**Prp4k Serine/threonine-protein kinase PRP4 homolog, Mus musculus [Q61136] (entries 1 to 160 of 320)**

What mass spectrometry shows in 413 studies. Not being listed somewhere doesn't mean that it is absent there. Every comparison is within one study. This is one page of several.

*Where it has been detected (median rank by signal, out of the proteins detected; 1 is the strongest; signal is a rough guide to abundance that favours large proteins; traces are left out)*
  Th17 cells [rank 270 of 6000 (1 study)]
  B16-F10 cells [rank 530 of 7400 (1 study)]
  NSC-34 cells [rank 560 of 6300 (1 study)]
  cortical astrocytes [rank 580 of 6500 (1 study)]
  embryo head [rank 690 of 7400 (1 study)]
  colon epithelium (Mus musculus with Citrobacter rodentium) [rank 670 of 6300 (1 study)]
  N9 microglia [rank 690 of 6300 (1 study)]
  Y1 cells [rank 530 of 3400 (1 study)]
  MIN6 cells [rank 980 of 8300 (1 study)]
  MH22a cells [rank 860 of 6300 (1 study)]
  B cells [rank 910 of 6000 (3 studies, 520 to 1500)]
  lymph node T cells [rank 990 of 7000 (1 study)]
  LLC cells [rank 920 of 5500 (1 study)]
  B16 cells [rank 950 of 5600 (1 study)]
  cerebral microvessels [rank 630 of 2300 (1 study)]
  spinal cord stem cell cultures [rank 950 of 4900 (1 study)]
  ML-1 cells [rank 1200 of 7000 (1 study)]
  lung fibroblasts [rank 1200 of 7100 (1 study)]
  olfactory bulb [rank 890 of 3600 (1 study)]
  orthotopic ovarian tumor [rank 460 of 930 (1 study)]
  blood progenitor cells [rank 1400 of 8300 (1 study)]
  activated B cells [rank 1400 of 7800 (2 studies, 1200 to 1600)]
  Th2 cells [rank 1400 of 7200 (2 studies, 610 to 2100)]
  neocortex [rank 1200 of 5100 (1 study)]
  cortical GFP-negative cells [rank 1100 of 3900 (2 studies, 810 to 1300)]
  GT1-7 cells [rank 1100 of 4200 (1 study)]
  preMegE bone marrow progenitors [rank 1200 of 4200 (1 study)]
  fibroblasts [rank 1400 of 6400 (2 studies, 990 to 1800)]
  spleen B cells [rank 1400 of 5900 (2 studies, 1300 to 1500)]
  preCFU-E bone marrow progenitors [rank 1200 of 4400 (1 study)]
  dentate gyrus granule cell layer [rank 1200 of 3700 (1 study)]
  CD8+ T cells [rank 1600 of 6500 (14 studies, middle half 1300 to 2400)]
  colon (Mus musculus with Citrobacter rodentium) [rank 1400 of 4700 (1 study)]
  E0771 cells [rank 1600 of 6000 (1 study)]
  forebrain [rank 1800 of 7600 (1 study)]
  naive CD8+ T cells [rank 1400 of 4700 (2 studies, 1200 to 1700)]
  kidney medullary cells [rank 1400 of 4200 (1 study)]
  bone marrow pro/pre-B cells [rank 1400 of 4200 (1 study)]
  thymus [rank 2000 of 7900 (2 studies, 1900 to 2000)]
  AML cells [rank 1600 of 5600 (1 study)]
  hepatocytes [rank 1900 of 7100 (2 studies, 1700 to 2100)]
  spleen T cells [rank 1300 of 3300 (1 study)]
  activated CD4+ T cells [rank 1600 of 4600 (2 studies, 1400 to 1800)]
  natural killer cells [rank 1600 of 4600 (2 studies, 1200 to 2000)]
  neural retina [rank 1800 of 6200 (2 studies, 1800 to 1900)]
  CD4+ T cells [rank 1900 of 6600 (8 studies, middle half 1200 to 2400)]
  head [rank 1800 of 5800 (1 study)]
  spermatogonia [rank 1800 of 5900 (2 studies, 1200 to 2400)]
  activated splenocytes [rank 1700 of 5000 (1 study)]
  marginal zone B cells [rank 1700 of 4900 (1 study)]
  splenic marginal zone B cells [rank 1700 of 4900 (1 study)]
  LSK hematopoietic stem and progenitor cells [rank 940 of 1500 (1 study)]
  MutuDC cells [rank 1900 of 6400 (1 study)]
  pre-B cells [rank 1300 of 3000 (2 studies, 1300 to 1400)]
  neural stem cells [rank 1500 of 4000 (3 studies, 960 to 1600)]
  Hoxb8 progenitor cells [rank 1700 of 4800 (1 study)]
  cortical neurons [rank 1900 of 6000 (5 studies, 1300 to 3200)]
  embryo [rank 1900 of 5700 (1 study)]
  iKras PDAC cells [rank 1800 of 5100 (1 study)]
  spinal cord neural stem cells [rank 1900 of 5400 (1 study)]
  naive CD4+ T cells [rank 1500 of 3500 (4 studies, 1100 to 2900)]
  T cells [rank 2000 of 6100 (3 studies, 1100 to 2000)]
  cancer-associated fibroblasts [rank 1900 of 5500 (1 study)]
  muscle stem cells [rank 2000 of 5900 (2 studies, 1900 to 2000)]
  LM3 cells [rank 2000 of 5800 (1 study)]
  lineage-negative bone marrow cells [rank 1700 of 4000 (1 study)]
  colon epithelial cells [rank 1800 of 4700 (5 studies, 940 to 2500)]
  γδT17 cells [rank 2100 of 6100 (1 study)]
  small cell lung cancer cells [rank 2100 of 5700 (1 study)]
  induced regulatory T cells [rank 1700 of 3800 (1 study)]
  lung adenocarcinoma cells [rank 2100 of 5500 (1 study)]
  tail tendon [rank 1300 of 2300 (1 study)]
  pelvis [rank 2200 of 6100 (1 study)]
  mammary tumor cells [rank 1500 of 2700 (1 study)]
  Neuro-2a cells [rank 2100 of 5500 (2 studies, 2000 to 2200)]
  embryonic stem cells [rank 2000 of 5000 (23 studies, middle half 1600 to 2400)]
  microglia [rank 2200 of 6100 (8 studies, middle half 1800 to 2600)]
  cortical thymic epithelial cells [rank 1500 of 2900 (1 study)]
  hippocampal CA pyramidal cell layer [rank 1700 of 3800 (1 study)]
  femur [rank 2300 of 6200 (1 study)]
  mast cells [rank 2300 of 6600 (1 study)]
  cardiac outflow tract [rank 2300 of 6200 (1 study)]
  Pfa1 cells [rank 1800 of 4100 (1 study)]
  spermatocytes [rank 2400 of 7000 (1 study)]
  cytotoxic T cells [rank 2400 of 6600 (5 studies, 1600 to 2800)]
  spleen [rank 2500 of 7000 (10 studies, middle half 1800 to 3100)]
  embryonic fibroblasts [rank 2300 of 5900 (18 studies, middle half 1800 to 3100)]
  MEF cells [rank 2100 of 5100 (1 study)]
  bone marrow neutrophils [rank 1900 of 4000 (3 studies, 1500 to 2100)]
  skin fibroblasts [rank 2200 of 5400 (1 study)]
  C2C12 cells [rank 2400 of 6100 (2 studies, 2300 to 2400)]
  spinal cord macrophages [rank 2800 of 8400 (1 study)]
  mini-oocytes [rank 2400 of 6000 (1 study)]
  bEnd.3 cells [rank 2200 of 5300 (2 studies, 2000 to 2500)]
  round spermatids [rank 2400 of 6100 (2 studies, 1800 to 3000)]
  mIMCD-3 cells [rank 2200 of 5100 (2 studies, 1200 to 3200)]
  bone marrow inflammatory monocytes [rank 2500 of 6700 (1 study)]
  ovary [rank 2600 of 6900 (2 studies, 1900 to 3200)]
  inhibitory forebrain neurons [rank 1900 of 3800 (1 study)]
  muscle satellite cells [rank 1600 of 2700 (1 study)]
  forearm bone [rank 2500 of 6400 (1 study)]
  intestinal organoids [rank 2300 of 5300 (2 studies, 2000 to 2500)]
  primary myoblasts [rank 2200 of 5000 (2 studies, 1600 to 2800)]
  cortical cultures (Mus musculus with Human alphaherpesvirus 1) [rank 2000 of 4100 (1 study)]
  Paneth cells [rank 2100 of 4600 (1 study)]
  hematopoietic progenitor cells [rank 2500 of 6600 (1 study)]
  preosteoclasts [rank 2300 of 5600 (1 study)]
  RAW264.7 cells [rank 2200 of 5100 (4 studies, 1000 to 3400)]
  hepatoma cells [rank 2900 of 8600 (1 study)]
  small intestine epithelium [rank 2200 of 4900 (1 study)]
  retina [rank 2100 of 4500 (10 studies, middle half 1700 to 2600)]
  pluripotent stem cells [rank 2600 of 7000 (1 study)]
  IMG microglial cells [rank 2800 of 7700 (2 studies, 2300 to 3200)]
  Ba/F3 cells [rank 2300 of 5300 (2 studies, 2300 to 2400)]
  CGR8 cells [rank 2500 of 6000 (1 study)]
  kidney glomerulus [rank 3000 of 8800 (1 study)]
  Paneth cells (Mus musculus with Salmonella enterica) [rank 2200 of 4600 (1 study)]
  cortical cultures [rank 2100 of 4200 (1 study)]
  bone marrow [rank 2900 of 7600 (2 studies, 2800 to 3000)]
  hippocampal neurons [rank 2900 of 7300 (2 studies, 2400 to 3300)]
  glomerular endothelial cells [rank 2100 of 4000 (1 study)]
  prefrontal cortex [rank 2500 of 5600 (2 studies, 1800 to 3300)]
  NIH-3T3 cells [rank 2500 of 5300 (6 studies, 970 to 2700)]
  epididymal white adipose tissue [rank 2400 of 4800 (1 study)]
  primary neurons [rank 3300 of 9200 (1 study)]
  lung tumor [rank 2500 of 5000 (2 studies, 1300 to 3600)]
  alveolar type 2 cells [rank 2100 of 3700 (1 study)]
  mesangial cells [rank 2100 of 3500 (1 study)]
  Hepa 1-6 cells [rank 3100 of 7800 (1 study)]
  brain endothelial cells [rank 2600 of 5500 (3 studies, 2200 to 3400)]
  BV-2 cells [rank 3000 of 7100 (2 studies, 2200 to 3800)]
  thalamus [rank 3300 of 8800 (1 study)]
  J774A.1 cells [rank 2800 of 5900 (1 study)]
  astrocytes [rank 3000 of 6800 (2 studies, 2300 to 3600)]
  gastric epithelial cells [rank 2400 of 4400 (1 study)]
  peritoneal macrophages [rank 3000 of 6800 (1 study)]
  diaphragm [rank 2800 of 6100 (1 study)]
  cerebral cortex [rank 3000 of 6600 (7 studies, 960 to 3900)]
  bone marrow monocytes [rank 2300 of 4100 (1 study)]
  small intestine [rank 2800 of 6000 (2 studies, 2600 to 3100)]
  embryonic cerebral cortex [rank 2900 of 6200 (2 studies, 2600 to 3200)]
  immortalized bone marrow-derived macrophages [rank 2800 of 5700 (2 studies, 2600 to 2900)]
  liver sinusoidal endothelial cells [rank 3000 of 6500 (1 study)]
  AML12 cells [rank 2800 of 5600 (2 studies, 2300 to 3300)]
  KP-1 cells [rank 2200 of 3600 (1 study)]
  testis [rank 3200 of 7200 (5 studies, 2100 to 5000)]
  pancreatic islets [rank 3200 of 7200 (4 studies, 2400 to 3900)]
  pericytes [rank 2700 of 5000 (1 study)]
  lung neutrophils [rank 2400 of 4000 (2 studies, 2400 to 2500)]
  blood myeloid cells [rank 3000 of 6000 (1 study)]
  gastruloids [rank 2700 of 5000 (1 study)]
  intestinal epithelial cells [rank 3300 of 7300 (1 study)]
  bone marrow-derived macrophages [rank 3100 of 6300 (5 studies, 830 to 4000)]
  splenic red pulp macrophages [rank 3100 of 6400 (1 study)]
  cerebellum [rank 3100 of 6400 (4 studies, 1500 to 4000)]
  left ventricle [rank 2700 of 4900 (1 study)]
  brain [rank 3000 of 6000 (20 studies, middle half 2500 to 3600)]
  fetal liver HSPCs [rank 2400 of 3800 (1 study)]
  peritoneal exudate cells [rank 2700 of 4700 (1 study)]
  large intestine [rank 3400 of 7300 (1 study)]